## Gallus gallus COL6A2 – Collagen alpha-2(VI) chain [P15988]

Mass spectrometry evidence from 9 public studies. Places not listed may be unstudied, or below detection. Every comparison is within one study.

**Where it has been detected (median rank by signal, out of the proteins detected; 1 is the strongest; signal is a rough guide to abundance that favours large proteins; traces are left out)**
- breast muscle — #150 of 1300 (1 study)
- embryonic fibroblasts — #360 of 2300 (1 study)
- blood plasma — #190 of 660 (1 study)
- bursa of Fabricius (Gallus gallus with Reticuloendotheliosis virus) — #560 of 5600 (1 study)
- DF-1 cells (Gallus gallus with Infectious bursal disease virus) — #930 of 2900 (1 study)
- liver — #1300 of 5300 (1 study)
- DF-1 cells — #990 of 2800 (1 study)
- upper beak epithelium — #930 of 1500 (1 study)

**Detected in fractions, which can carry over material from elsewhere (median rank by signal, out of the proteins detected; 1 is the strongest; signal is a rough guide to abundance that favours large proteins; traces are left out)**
- pectoralis major muscle, sarcoplasmic reticulum — #500 of 1700 (1 study)

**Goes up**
- chicken type I interferon (6 h) vs mock — SILAC-labelled chicken DF-1 fibroblast cells — 1.9x (n=2)

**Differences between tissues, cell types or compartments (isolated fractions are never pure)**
- migrasomes (collagen) vs cell body — Gallus gallus embryo cells — 2.7x higher (n=3)
- migrasomes (trypsin) vs cell body — Gallus gallus embryo cells — 3.3x higher (n=2)